Ecotin, putative (LDBPK_150540) in Leishmania donovani [E9BC95]

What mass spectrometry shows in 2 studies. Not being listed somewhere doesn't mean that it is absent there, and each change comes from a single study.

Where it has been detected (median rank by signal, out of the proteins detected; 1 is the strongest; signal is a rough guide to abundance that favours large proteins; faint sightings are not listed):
axenic amastigotes  rank 1100 of 2500 (1 study)
cultured cells  rank 3100 of 5800 (2 studies, 2400 to 3800)

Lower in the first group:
48 h putrescine starvation vs putrescine-supplemented 0 h [Leishmania donovani ornithine decarboxylase deletion (del-odc) promastigotes]: 1.3x (n=3)
48 h spermidine starvation vs spermidine-supplemented 0 h [Leishmania donovani spermidine synthase deletion (del-spdsyn) promastigotes]: 1.3x (n=3)